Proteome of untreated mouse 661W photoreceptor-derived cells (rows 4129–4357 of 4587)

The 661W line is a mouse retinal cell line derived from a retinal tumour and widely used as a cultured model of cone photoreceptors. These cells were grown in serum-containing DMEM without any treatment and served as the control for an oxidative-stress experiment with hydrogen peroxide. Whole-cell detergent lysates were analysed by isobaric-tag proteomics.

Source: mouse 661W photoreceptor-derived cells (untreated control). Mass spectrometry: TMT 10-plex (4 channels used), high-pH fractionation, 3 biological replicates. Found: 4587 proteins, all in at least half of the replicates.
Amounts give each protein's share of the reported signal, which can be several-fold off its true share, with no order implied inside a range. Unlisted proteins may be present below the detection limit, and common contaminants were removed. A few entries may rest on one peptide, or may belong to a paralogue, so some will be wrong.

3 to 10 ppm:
2700097O09Rik (RIKEN cDNA 2700097O09) [Q6PGK3]; Abcb10 (ATP-binding cassette sub-family B member 10, mitochondrial) [Q9JI39]; Acta1 (Actin, alpha skeletal muscle) [P68134]; Adamts1 (A disintegrin and metalloproteinase with thrombospondin motifs 1) [P97857]; Adamtsl3 (ADAMTS-like 3) [G3UXC7]; Akap10 (A-kinase anchor protein 10, mitochondrial) [O88845]; Akr1c14 (3-alpha-hydroxysteroid dehydrogenase type 1) [Q91WT7]; Alkbh6 (Probable RNA/DNA demethylase ALKBH6) [Q8K2U2]; Ankhd1 (Ankyrin repeat and KH domain-containing 1) [E9PUR0]; Ap4e1 (AP-4 complex subunit epsilon-1) [Q80V94]; Apol9a (Apol9a protein) [Q8VDU3]; Arhgap31 (Rho GTPase-activating protein 31) [A6X8Z5]; Armcx3 (Armadillo repeat-containing X-linked protein 3) [Q8BHS6]; Arrb2 (Beta-arrestin-2) [Q91YI4]; Arvcf (Splicing regulator ARVCF) [P98203]; Ascc2 (Activating signal cointegrator 1 complex subunit 2) [Q91WR3]; Asf1b (Histone chaperone ASF1B) [Q9DAP7]; Atg2b (Autophagy-related protein 2 homolog B) [Q80XK6]; Atp11a (Phospholipid-transporting ATPase IH) [P98197]; Atp11b (Phospholipid-transporting ATPase IF) [Q6DFW5]; Atpaf1 (ATP synthase mitochondrial F1 complex assembly factor 1) [H3BLL2]; Aurka (Aurora kinase A) [P97477]; B3galt6 (Beta-1,3-galactosyltransferase 6) [Q91Z92]; Bcas2 (Pre-mRNA-splicing factor SPF27) [Q9D287]; Bfar (Bifunctional apoptosis regulator) [Q8R079]; Bola2 (BolA-like protein 2) [Q8BGS2]; Cars2 (MCG11180, isoform CRA_a) [G3X975].
Casp12 (Caspase-12) [O08736]; Cav2 (Caveolin-2) [Q9WVC3]; Ccdc12 (Coiled-coil domain-containing protein 12) [Q8R344]; Ccdc43 (Coiled-coil domain-containing protein 43) [Q9CR29]; Ccdc80 (Coiled-coil domain-containing protein 80) [Q8R2G6]; Ccm2 (Cerebral cavernous malformations protein 2 homolog) [Q8K2Y9]; Cdan1 (Codanin-1) [Q8CC12]; Cdk18 (Cyclin-dependent kinase 18) [Q04899]; Cfap36 (Cilia- and flagella-associated protein 36) [Q8C6E0]; Chid1 (Chitinase domain-containing protein 1) [A0A0R4J242]; Clcn3 (H(+)/Cl(-) exchange transporter 3) [P51791]; Cmc2 (COX assembly mitochondrial protein 2 homolog) [Q8K199]; Cnot10 (CCR4-NOT transcription complex subunit 10) [Q8BH15]; Cnot7 (CCR4-NOT transcription complex subunit 7) [Q60809]; Col11a1 (Collagen alpha-1(XI) chain) [Q61245]; Col6a3 (Collagen, type VI, alpha 3) [E9PWQ3]; Cstf2t (Cleavage stimulation factor subunit 2 tau variant) [Q8C7E9]; Cuedc2 (CUE domain-containing protein 2) [Q9CXX9]; Cul7 (Cullin-7) [Q8VE73]; Cwc15 (Spliceosome-associated protein CWC15 homolog) [Q9JHS9]; Ddr1 (Epithelial discoidin domain-containing receptor 1) [Q03146]; Decr2 (Peroxisomal 2,4-dienoyl-CoA reductase [(3E)-enoyl-CoA-producing]) [Q9WV68]; Dhx37 (DEAH (Asp-Glu-Ala-His) box polypeptide 37) [Q6NZL1]; Dhx57 (Putative ATP-dependent RNA helicase DHX57) [Q6P5D3]; Dlgap4 (Disks large-associated protein 4) [B1AZP2]; Dnaaf2 (Protein kintoun) [Q8BPI1]; Dph6 (Diphthine--ammonia ligase) [Q9CQ28].
DSCC1 (Sister chromatid cohesion protein DCC1) [Q14AI0]; Dtx3l (E3 ubiquitin-protein ligase DTX3L) [Q3UIR3]; Dxo (Decapping and exoribonuclease protein) [O70348]; Dync2li1 (Cytoplasmic dynein 2 light intermediate chain 1) [Q8K0T2]; Dysf (Dysferlin) [Q9ESD7]; Eeig2 (EEIG family member 2) [Q8BQS4]; Elovl6 (Very long chain fatty acid elongase 6) [Q920L5]; Emc4 (ER membrane protein complex subunit 4) [Q9CZX9]; Emilin1 (EMILIN-1) [Q99K41]; Eogt (EGF domain-specific O-linked N-acetylglucosamine transferase) [Q8BYW9]; Evc (EvC complex member EVC) [P57680]; Eya4 (Eyes absent homolog) [A0A1W2P721]; F13a1 (Coagulation factor XIII A chain) [Q8BH61]; Fbxo7 (F-box only protein 7) [Q3U7U3]; Fuom (Fucose mutarotase) [Q8R2K1]; Gm10273 (Mitochondrial import inner membrane translocase subunit TIM23) [Q9CXU4]; Gmeb1 (Glucocorticoid modulatory element-binding protein 1) [Q9JL60]; Gnpda2 (Glucosamine-6-phosphate deaminase 2) [Q9CRC9]; Grn (Granulins) [Q3U9N4]; Gxylt1 (Glucoside xylosyltransferase 1) [D3Z6W7]; H1-0 (Histone H1.0) [P10922]; Ints14 (Integrator complex subunit 14) [Q8R3P6]; Ints8 (Integrator complex subunit 8) [Q80V86]; Itga10 (Integrin, alpha 10) [E9Q6R1]; Itpr1 (Inositol 1,4,5-trisphosphate-gated calcium channel ITPR1) [P11881]; Itprip (Inositol 1,4,5-trisphosphate receptor-interacting protein) [Q3TNL8]; Itsn2 (Intersectin-2) [Q9Z0R6].
Kif14 (Kinesin-like protein KIF14) [L0N7N1]; Kif5c (Kinesin heavy chain isoform 5C) [P28738]; Kifap3 (Kinesin-associated protein 3) [P70188]; Klhl42 (Kelch-like protein 42) [Q8BFQ9]; Kti12 (Protein KTI12 homolog) [Q9D1R2]; Ldlr (Low-density lipoprotein receptor) [P35951]; Lias (Lipoyl synthase, mitochondrial) [Q99M04]; Limk1 (LIM domain kinase 1) [P53668]; Lox (Protein-lysine 6-oxidase) [P28301]; Lrrc20 (Leucine-rich repeat-containing protein 20) [Q8CI70]; Lrrk2 (Leucine-rich repeat serine/threonine-protein kinase 2) [Q5S006]; Lurap1l (Leucine rich adaptor protein 1-like) [Q8K2P1]; Maip1 (m-AAA protease-interacting protein 1, mitochondrial) [Q8BHE8]; Mbtps1 (Membrane-bound transcription factor site-1 protease) [Q9WTZ2]; Mdn1 (Midasin) [A2ANY6]; Mepce (7SK snRNA methylphosphate capping enzyme) [Q8K3A9]; Mettl3 (N(6)-adenosine-methyltransferase catalytic subunit METTL3) [Q8C3P7]; Mfsd10 (Major facilitator superfamily domain-containing protein 10) [Q9D2V8]; Mical3 ([F-actin]-monooxygenase MICAL3) [Q8CJ19]; Micall1 (MICAL-like protein 1) [Q8BGT6]; Mindy1 (Ubiquitin carboxyl-terminal hydrolase MINDY-1) [Q76LS9]; Mipep (Mitochondrial intermediate peptidase) [A6H611]; Mnat1 (CDK-activating kinase assembly factor MAT1) [P51949]; Mocs3 (Adenylyltransferase and sulfurtransferase MOCS3) [A2BDX3]; Mrpl10 (Large ribosomal subunit protein uL10m) [Q3TBW2]; Mrpl21 (Large ribosomal subunit protein bL21m) [Q9D1N9]; Mrpl40 (Large ribosomal subunit protein mL40) [Q9Z2Q5].
Mrps10 (28S ribosomal protein S10, mitochondrial) [G5E8U5]; Mrps2 (Small ribosomal subunit protein uS2m) [Q924T2]; Mrps31 (Small ribosomal subunit protein mS31) [Q61733]; Msra (Mitochondrial peptide methionine sulfoxide reductase) [Q9D6Y7]; Mt1 (Metallothionein-1) [P02802]; Mtmr6 (Phosphatidylinositol-3,5-bisphosphate 3-phosphatase MTMR6) [Q8VE11]; Myo7a (Unconventional myosin-VIIa) [P97479]; Ncaph2 (Condensin-2 complex subunit H2) [Q8BSP2]; Ncs1 (Neuronal calcium sensor 1) [Q8BNY6]; Ngly1 (Peptide-N(4)-(N-acetyl-beta-glucosaminyl)asparagine amidase) [Q9JI78]; Nit1 (Deaminated glutathione amidase) [Q8VDK1]; Nmnat3 (Nicotinamide/nicotinic acid mononucleotide adenylyltransferase 3) [Q99JR6]; Nob1 (RNA-binding protein NOB1) [Q8BW10]; Nr2c2ap (Nuclear receptor 2C2-associated protein) [Q3TV70]; Ntaq1 (Protein N-terminal glutamine amidohydrolase) [Q80WB5]; Nup35 (Nucleoporin NUP35) [Q8R4R6]; Nxf1 (Nuclear RNA export factor 1) [Q99JX7]; Ogfod3 (2-oxoglutarate and iron-dependent oxygenase domain-containing protein 3) [Q9D136]; Oplah (5-oxoprolinase) [Q8K010]; Pak1ip1 (p21-activated protein kinase-interacting protein 1) [Q9DCE5]; Paxip1 (PAX-interacting protein 1) [Q6NZQ4]; Pcdhgb2 (Protocadherin gamma B2) [Q91XX7]; Pex3 (Peroxisomal biogenesis factor 3) [Q9QXY9]; Phactr4 (Phosphatase and actin regulator 4) [Q501J7]; Phospho1 (Phosphoethanolamine/phosphocholine phosphatase) [Q8R2H9]; Phospho2 (Pyridoxal phosphate phosphatase PHOSPHO2) [Q9D9M5]; Phyhd1 (Phytanoyl-CoA dioxygenase domain-containing protein 1) [Q9DB26].
Pi4k2b (Phosphatidylinositol 4-kinase type 2-beta) [Q8CBQ5]; Pign (GPI ethanolamine phosphate transferase 1) [G3X9F1]; Plk1 (Serine/threonine-protein kinase PLK1) [Q07832]; Plp2 (Proteolipid protein 2) [Q9R1Q7]; Pls1 (Plastin-1) [Q3V0K9]; Plxnd1 (Plexin-D1) [Q3UH93]; Pnkp (Bifunctional polynucleotide phosphatase/kinase) [Q9JLV6]; Pno1 (RNA-binding protein PNO1) [Q9CPS7]; Pnpla8 (Calcium-independent phospholipase A2-gamma) [Q8K1N1]; Poldip3 (Polymerase delta-interacting protein 3) [Q8BG81]; Pole2 (DNA polymerase epsilon subunit 2) [O54956]; Polr2d (DNA-directed RNA polymerase II subunit RPB4) [Q9D7M8]; Polr2i (DNA-directed RNA polymerase II subunit RPB9) [P60898]; Polr2m (DNA-directed RNA polymerase II subunit GRINL1A) [Q6P6I6]; Polr3c (DNA-directed RNA polymerase III subunit RPC3) [Q9D483]; Ppip5k1 (Inositol hexakisphosphate and diphosphoinositol-pentakisphosphate kinase 1) [A2ARP1]; Ppp1r13l (RelA-associated inhibitor) [Q5I1X5]; Prorsd1 (Prolyl-tRNA synthetase associated domain-containing protein 1) [Q9D820]; Prpf38b (Pre-mRNA-splicing factor 38B) [Q80SY5]; Ptar1 (Protein prenyltransferase alpha subunit repeat-containing 1) [E9QAB6]; Ptbp2 (Polypyrimidine tract-binding protein 2) [Q91Z31]; Ptpmt1 (Phosphatidylglycerophosphatase and protein-tyrosine phosphatase 1) [Q66GT5]; Ptprd (Receptor-type tyrosine-protein phosphatase delta) [Q64487]; Ptpre (Receptor-type tyrosine-protein phosphatase epsilon) [P49446]; Q5EBG8 (Uncharacterized protein C1orf50 homolog); Qrich1 (Transcriptional regulator QRICH1) [Q3UA37]; Rab27b (Ras-related protein Rab-27B) [Q99P58].
Rab28 (Ras-related protein Rab-28) [Q99KL7]; Rabl2 (Rab-like protein 2A) [E9Q9D5]; Rabl3 (Rab-like protein 3) [Q9D4V7]; Rad51c (DNA repair protein RAD51 homolog 3) [Q924H5]; Rasal2 (RAS protein activator-like 2) [E9PW37]; Rbl1 (Retinoblastoma-like protein 1) [Q64701]; Rbm27 (RNA-binding protein 27) [Q5SFM8]; Rdh13 (Retinol dehydrogenase 13) [Q8CEE7]; Rgs10 (Regulator of G-protein signaling 10) [Q9CQE5]; Rhoc (Rho-related GTP-binding protein RhoC) [Q62159]; Rmnd5a (E3 ubiquitin-protein ligase RMND5A) [Q80YQ8]; Rp2 (Protein XRP2) [Q9EPK2]; Rpe (Ribulose-phosphate 3-epimerase) [Q8VEE0]; Rpp14 (Ribonuclease P 14 subunit (Human)) [J3QMX0]; Rpp25l (Ribonuclease P protein subunit p25-like protein) [Q99JH1]; Rps6kb2 (Ribosomal protein S6 kinase beta-2) [Q9Z1M4]; Rrm2b (Ribonucleoside-diphosphate reductase subunit M2 B) [Q6PEE3]; Rrp12 (RRP12-like protein) [Q6P5B0]; Samm50 (Sorting and assembly machinery component 50 homolog) [Q8BGH2]; Scoc (Short coiled-coil protein) [Q78YZ6]; Sf3a2 (Splicing factor 3A subunit 2) [G3UVU2]; Ska1 (SKA complex subunit 1) [Q9CPV1]; Slc4a2 (Anion exchange protein 2) [P13808]; Smap1 (Stromal membrane-associated protein 1) [Q91VZ6]; Smg7 (Nonsense-mediated mRNA decay factor SMG7) [Q5RJH6]; Smyd2 (N-lysine methyltransferase SMYD2) [Q8R5A0]; Snx18 (Sorting nexin-18) [Q91ZR2].
Srpk2 (SRSF protein kinase 2) [A0A0R4J124]; Stx16 (Syntaxin-16) [Q8BVI5]; Stx6 (Syntaxin-6) [Q9JKK1]; Sufu (Suppressor of fused homolog) [Q9Z0P7]; Tank (TRAF family member-associated NF-kappa-B activator) [P70347]; Tbp (TATA-box-binding protein) [P29037]; Tdrp (Testis development-related protein) [Q8C5P7]; Tecpr1 (Tectonin beta-propeller repeat-containing protein 1) [Q80VP0]; Telo2 (Telomere length regulation protein TEL2 homolog) [Q9DC40]; Tgs1 (Trimethylguanosine synthase) [Q923W1]; Thnsl1 (Threonine synthase-like 1) [Q8BH55]; Timm29 (Mitochondrial import inner membrane translocase subunit Tim29) [Q8BGX2]; Tmem11 (Transmembrane protein 11, mitochondrial) [Q8BK08]; Tmppe (Transmembrane protein with metallophosphoesterase domain) [D3Z286]; Trappc2l (Trafficking protein particle complex subunit 2-like protein) [Q9JME7]; Trp53bp2 (Transformation-related protein 53-binding protein 2) [E9QJU8]; Tsen15 (tRNA-splicing endonuclease subunit Sen15) [Q8R3W5]; Tsr2 (Pre-rRNA-processing protein TSR2 homolog) [H7BWY8]; Ttc5 (Tetratricopeptide repeat protein 5) [Q99LG4]; Tuba8 (Tubulin alpha-8 chain) [Q9JJZ2]; Tubb4a (Tubulin beta-4A chain) [Q9D6F9]; Twsg1 (Twisted gastrulation protein homolog 1) [Q9EP52]; Ube2g1 (Ubiquitin-conjugating enzyme E2 G1) [P62254]; Unkl (Putative E3 ubiquitin-protein ligase UNKL) [Q5FWH2]; Uqcr11 (Cytochrome b-c1 complex subunit 10) [Q9CPX8]; Uros (Uroporphyrinogen-III synthase) [P51163]; Usp12 (Ubiquitin carboxyl-terminal hydrolase 12) [Q9D9M2].
Usp28 (Ubiquitin carboxyl-terminal hydrolase 28) [Q5I043]; Usp40 (Ubiquitin carboxyl-terminal hydrolase 40) [Q8BWR4]; Uxs1 (UDP-glucuronic acid decarboxylase 1) [Q91XL3]; Vmp1 (Vacuole membrane protein 1) [Q99KU0]; Vps16 (Vacuolar protein sorting-associated protein 16 homolog) [Q920Q4]; Wapl (Wings apart-like protein homolog) [Q65Z40]; Wdr12 (Ribosome biogenesis protein WDR12) [Q9JJA4]; Wdr18 (WD repeat-containing protein 18) [Q4VBE8]; Wdr47 (WD repeat-containing protein 47) [Q8CGF6]; Wwtr1 (WW domain-containing transcription regulator protein 1) [Q9EPK5]; Yes1 (Tyrosine-protein kinase Yes) [Q04736]; Zbp1 (Z-DNA-binding protein 1) [A2APF7]; Zfyve16 (Zinc finger FYVE domain-containing protein 16) [Q80U44].